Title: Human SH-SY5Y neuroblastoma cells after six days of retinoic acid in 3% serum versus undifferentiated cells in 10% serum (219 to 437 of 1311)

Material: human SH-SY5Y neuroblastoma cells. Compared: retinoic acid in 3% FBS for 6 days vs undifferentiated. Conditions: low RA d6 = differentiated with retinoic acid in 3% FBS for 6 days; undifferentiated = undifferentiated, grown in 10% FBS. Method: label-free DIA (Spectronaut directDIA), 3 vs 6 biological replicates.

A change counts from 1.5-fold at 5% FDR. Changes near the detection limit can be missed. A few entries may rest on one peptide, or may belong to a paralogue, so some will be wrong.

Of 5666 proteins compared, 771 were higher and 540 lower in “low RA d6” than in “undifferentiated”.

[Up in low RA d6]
TIMP1 Metalloproteinase inhibitor 1: 3.6x
CALCB Calcitonin gene-related peptide 2: 3.6x
ABCB1 ATP-dependent translocase ABCB1: 3.6x
TMEM126A Transmembrane protein 126A: 3.6x
MPDU1 Mannose-P-dolichol utilization defect 1 protein: 3.6x
RMDN3 Regulator of microtubule dynamics protein 3: 3.6x
RABAC1 Prenylated Rab acceptor protein 1: 3.6x
NDUFA4 Cytochrome c oxidase subunit NDUFA4: 3.6x
TMEM167A Protein kish-A: 3.6x
PLIN2 Perilipin-2: 3.6x
CTDNEP1 CTD nuclear envelope phosphatase 1: 3.6x
GNA12 Guanine nucleotide-binding protein subunit alpha-12: 3.6x
MGST2 Microsomal glutathione S-transferase 2: 3.6x
B4GALT4 Beta-1,4-galactosyltransferase 4: 3.5x
TRABD TraB domain-containing protein: 3.5x
ANPEP Aminopeptidase N: 3.5x
ASAP2 Arf-GAP with SH3 domain, ANK repeat and PH domain-containing protein 2: 3.5x
ENPP2 Autotaxin: 3.5x
SMIM7 Small integral membrane protein 7: 3.5x
TMEM97 Sigma intracellular receptor 2: 3.5x
DPM1 Dolichol-phosphate mannosyltransferase subunit 1: 3.5x
GNA14 Guanine nucleotide-binding protein subunit alpha-14: 3.5x
MMP2 72 kDa type IV collagenase: 3.4x
DCAKD Dephospho-CoA kinase domain-containing protein: 3.4x
RETREG2 Reticulophagy regulator 2: 3.4x
MSMO1 Methylsterol monooxygenase 1: 3.4x
WFS1 Wolframin: 3.4x
PIGBOS1 Protein PIGBOS1: 3.4x
B4GAT1 Beta-1,4-glucuronyltransferase 1: 3.4x
ARSK Arylsulfatase K: 3.4x
TIMM29 Mitochondrial import inner membrane translocase subunit Tim29: 3.3x
TRAPPC5 Trafficking protein particle complex subunit 5: 3.3x
PLCD1 1-phosphatidylinositol 4,5-bisphosphate phosphodiesterase delta-1: 3.3x
EMC3 ER membrane protein complex subunit 3: 3.3x
ALK ALK tyrosine kinase receptor: 3.3x
OSBPL8 Oxysterol-binding protein-related protein 8: 3.3x
SMIM12 Small integral membrane protein 12: 3.3x
BRI3BP BRI3-binding protein: 3.3x
MPPED2 Metallophosphoesterase MPPED2: 3.3x
LAMA5 Laminin subunit alpha-5: 3.3x
ICMT Protein-S-isoprenylcysteine O-methyltransferase: 3.3x
APOL2 Apolipoprotein L2: 3.2x
GNAZ Guanine nucleotide-binding protein G(z) subunit alpha: 3.2x
DKK1 Dickkopf-related protein 1: 3.2x
STX5 Syntaxin-5: 3.2x
CD99 CD99 antigen: 3.2x
UBE2J1 Ubiquitin-conjugating enzyme E2 J1: 3.2x
CPXM1 Probable carboxypeptidase X1: 3.2x
SYT11 Synaptotagmin-11: 3.2x
SMPD4 Sphingomyelin phosphodiesterase 4: 3.2x
SGPL1 Sphingosine-1-phosphate lyase 1: 3.2x
LPCAT2 Lysophosphatidylcholine acyltransferase 2: 3.2x
MTFMT Methionyl-tRNA formyltransferase, mitochondrial: 3.2x
CHGA Chromogranin-A: 3.2x
RBP1 Retinol-binding protein 1: 3.2x
NME3 Nucleoside diphosphate kinase 3: 3.2x
PXDN Peroxidasin homolog: 3.2x
TMEM109 Voltage-gated monoatomic cation channel TMEM109: 3.1x
PLXNA4 Plexin-A4: 3.1x
NID1 Nidogen-1: 3.1x
EFNB3 Ephrin-B3: 3.1x
BLVRB Flavin reductase (NADPH): 3.1x
SMIM1 Small integral membrane protein 1: 3.1x
PDGFRA Platelet-derived growth factor receptor alpha: 3.1x
TUBGCP4 Gamma-tubulin complex component 4: 3.1x
EPHX1 Epoxide hydrolase 1: 3.1x
WARS2 Tryptophan--tRNA ligase, mitochondrial: 3.1x
PLA2G15 Lysosomal phospholipase A and acyltransferase: 3.1x
MPV17 Mitochondrial inner membrane protein Mpv17: 3.1x
AMT Aminomethyltransferase, mitochondrial: 3x
ARSA Arylsulfatase A: 3x
ATP2B3 Plasma membrane calcium-transporting ATPase 3: 3x
SIPA1L2 Signal-induced proliferation-associated 1-like protein 2: 3x
LMBRD2 G-protein coupled receptor-associated protein LMBRD2: 3x
SRBD1 S1 RNA-binding domain-containing protein 1: 3x
LDLR Low-density lipoprotein receptor: 3x
RAB3D Ras-related protein Rab-3D: 3x
SLC25A20 Mitochondrial carnitine/acylcarnitine carrier protein: 3x
TGM2 Protein-glutamine gamma-glutamyltransferase 2: 3x
HSDL1 Inactive hydroxysteroid dehydrogenase-like protein 1: 3x
DCAF7 DDB1- and CUL4-associated factor 7: 3x
ZDHHC13 Palmitoyltransferase ZDHHC13: 3x
ACADVL Very long-chain specific acyl-CoA dehydrogenase, mitochondrial: 2.9x
RETREG3 Reticulophagy regulator 3: 2.9x
ARL8A ADP-ribosylation factor-like protein 8A: 2.9x
CXADR Coxsackievirus and adenovirus receptor: 2.9x
PRKACB cAMP-dependent protein kinase catalytic subunit beta: 2.9x
UNC5C Netrin receptor UNC5C: 2.9x
CHST14 Carbohydrate sulfotransferase 14: 2.9x
GTPBP2 GTP-binding protein 2: 2.9x
B4GALT7 Beta-1,4-galactosyltransferase 7: 2.9x
TP53I11 Tumor protein p53-inducible protein 11: 2.9x
ATP9A Probable phospholipid-transporting ATPase IIA: 2.9x
NFASC Neurofascin: 2.9x
TGS1 Trimethylguanosine synthase: 2.9x
EPB41L2 Band 4.1-like protein 2: 2.9x
RAB6B Ras-related protein Rab-6B: 2.9x
SLC4A8 Electroneutral sodium bicarbonate exchanger 1: 2.9x
STT3A Dolichyl-diphosphooligosaccharide--protein glycosyltransferase subunit STT3A: 2.9x
IDUA Alpha-L-iduronidase: 2.9x
CAPN5 Calpain-5: 2.9x
CHCHD6 MICOS complex subunit MIC25: 2.9x
MOGS Mannosyl-oligosaccharide glucosidase: 2.8x
DPYSL3 Dihydropyrimidinase-related protein 3: 2.8x
ERI1 3'-5' exoribonuclease 1: 2.8x
SLC9A6 Sodium/hydrogen exchanger 6: 2.8x
CRELD2 Protein disulfide isomerase CRELD2: 2.8x
TMEM126B Complex I assembly factor TMEM126B, mitochondrial: 2.8x
MYT1 Myelin transcription factor 1: 2.8x
LSAMP Limbic system-associated membrane protein: 2.8x

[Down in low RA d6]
HMGB1 High mobility group protein B1: 2.3x
RBM3 RNA-binding protein 3: 2.3x
PAXIP1 PAX-interacting protein 1: 2.3x
BRAT1 Integrator complex assembly factor BRAT1: 2.3x
CDCA7L Cell division cycle-associated 7-like protein: 2.3x
TLE1 Transducin-like enhancer protein 1: 2.3x
CCDC86 Coiled-coil domain-containing protein 86: 2.2x
PTPN2 Tyrosine-protein phosphatase non-receptor type 2: 2.2x
ARPC1A Actin-related protein 2/3 complex subunit 1A: 2.2x
RBM34 RNA-binding protein 34: 2.2x
TBC1D4 TBC1 domain family member 4: 2.2x
UCK2 Uridine-cytidine kinase 2: 2.2x
RPL38 Large ribosomal subunit protein eL38: 2.2x
EIF5A Eukaryotic translation initiation factor 5A-1: 2.2x
RPS17 Small ribosomal subunit protein eS17: 2.2x
PSAT1 Phosphoserine aminotransferase: 2.2x
RLIG1 RNA ligase 1: 2.2x
QKI KH domain-containing RNA-binding protein QKI: 2.2x
NAP1L1 Nucleosome assembly protein 1-like 1: 2.2x
DCAF16 DDB1- and CUL4-associated factor 16: 2.2x
RPUSD2 Pseudouridylate synthase RPUSD2: 2.2x
TTC27 Tetratricopeptide repeat protein 27: 2.2x
PHOX2B Paired mesoderm homeobox protein 2B: 2.2x
IRF2BP2 Interferon regulatory factor 2-binding protein 2: 2.2x
PSME3 Proteasome activator complex subunit 3: 2.2x
DCAF13 DDB1- and CUL4-associated factor 13: 2.2x
HSPBP1 Hsp70-binding protein 1: 2.2x
TWIST1 Twist-related protein 1: 2.2x
PDLIM4 PDZ and LIM domain protein 4: 2.2x
SERPINE1 Plasminogen activator inhibitor 1: 2.2x
TFCP2 Alpha-globin transcription factor CP2: 2.2x
RNF114 E3 ubiquitin-protein ligase RNF114: 2.2x
BCAT1 Branched-chain-amino-acid aminotransferase, cytosolic: 2.1x
NOL10 Nucleolar protein 10: 2.1x
TPM1 Tropomyosin 1 (Alpha), isoform CRA_m: 2.1x
NT5C1A Cytosolic 5'-nucleotidase 1A: 2.1x
TMA7 Translation machinery-associated protein 7: 2.1x
PRKCA Protein kinase C alpha type: 2.1x
POLE3 DNA polymerase epsilon subunit 3: 2.1x
NACA Nascent polypeptide-associated complex subunit alpha, muscle-specific form: 2.1x
RPS29 Small ribosomal subunit protein uS14: 2.1x
TSEN15 tRNA-splicing endonuclease subunit Sen15: 2.1x
TP53I3 Quinone oxidoreductase PIG3: 2.1x
ELOA Elongin-A: 2.1x
ABLIM1 Actin-binding LIM protein 1: 2.1x
IPO4 Importin-4: 2.1x
RPL35 Large ribosomal subunit protein uL29: 2.1x
GEMIN6 Gem-associated protein 6: 2x
RPS25 Small ribosomal subunit protein eS25: 2x
LTV1 Protein LTV1 homolog: 2x
SYNPO Synaptopodin: 2x
BID BH3-interacting domain death agonist: 2x
WDR74 WD repeat-containing protein 74: 2x
TTLL12 Tubulin--tyrosine ligase-like protein 12: 2x
C11orf96 Uncharacterized protein C11orf96: 2x
NIFK MKI67 FHA domain-interacting nucleolar phosphoprotein: 2x
POLR1G DNA-directed RNA polymerase I subunit RPA34: 2x
LRCH1 Leucine-rich repeat and calponin homology domain-containing protein 1: 2x
RBMS3 RNA-binding motif, single-stranded-interacting protein 3: 2x
PDRG1 p53 and DNA damage-regulated protein 1: 2x
PUS7 Pseudouridylate synthase 7 homolog: 2x
NOB1 RNA-binding protein NOB1: 2x
GNL3 Guanine nucleotide-binding protein-like 3: 2x
PRKCH/PRKCE Protein kinase C eta type: 2x
BOP1 Ribosome biogenesis protein BOP1: 2x
UTP25 U3 small nucleolar RNA-associated protein 25 homolog: 2x
PCBP1 Poly(rC)-binding protein 1: 2x
RPS28 Small ribosomal subunit protein eS28: 2x
STMN2 Stathmin-2: 2x
ANXA2 Annexin A2: 2x
IVNS1ABP Influenza virus NS1A-binding protein: 2x
FTH1 Ferritin heavy chain: 2x
NQO1 NAD(P)H dehydrogenase [quinone] 1: 2x
USP15 Ubiquitin carboxyl-terminal hydrolase 15: 2x
RRS1 Ribosome biogenesis regulatory protein homolog: 2x
EIF4A1 Eukaryotic initiation factor 4A-I: 2x
EIF4B Eukaryotic translation initiation factor 4B: 2x
ZNHIT6 Box C/D snoRNA protein 1: 2x
DCTPP1 dCTP pyrophosphatase 1: 2x
SIRT1 NAD-dependent protein deacetylase sirtuin-1: 2x
DDX20 Probable ATP-dependent RNA helicase DDX20: 2x
RPS8 Small ribosomal subunit protein eS8: 2x
SEPTIN10 Septin-10: 2x
SRM Spermidine synthase: 2x
EIF3I Eukaryotic translation initiation factor 3 subunit I: 2x
RPL8 Large ribosomal subunit protein uL2: 2x
OGFOD1 Prolyl 3-hydroxylase OGFOD1: 1.9x
MPST 3-mercaptopyruvate sulfurtransferase: 1.9x
UTP14A U3 small nucleolar RNA-associated protein 14 homolog A: 1.9x
MRTO4 mRNA turnover protein 4 homolog: 1.9x
RPS23 Small ribosomal subunit protein uS12: 1.9x
SMN1 Survival motor neuron protein: 1.9x
POLR3K DNA-directed RNA polymerase III subunit RPC10: 1.9x
NOC3L Nucleolar complex protein 3 homolog: 1.9x
DESI1 Desumoylating isopeptidase 1: 1.9x
PHYHIPL Phytanoyl-CoA hydroxylase-interacting protein-like: 1.9x
DDX21 Nucleolar RNA helicase 2: 1.9x
PRMT1 Protein arginine N-methyltransferase 1: 1.9x
RPS16 Small ribosomal subunit protein uS9: 1.9x
TPT1 Translationally-controlled tumor protein: 1.9x
NLE1 Notchless protein homolog 1: 1.9x
PNMA2 Paraneoplastic antigen Ma2: 1.9x
RPS7 Small ribosomal subunit protein eS7: 1.9x
NUDT10 Diphosphoinositol polyphosphate phosphohydrolase 3-alpha: 1.9x
RRM2 Ribonucleoside-diphosphate reductase subunit M2: 1.9x
UFC1 Ubiquitin-fold modifier-conjugating enzyme 1: 1.9x
GTF2F2 General transcription factor IIF subunit 2: 1.9x
PNP Purine nucleoside phosphorylase: 1.9x
WDR12 Ribosome biogenesis protein WDR12: 1.9x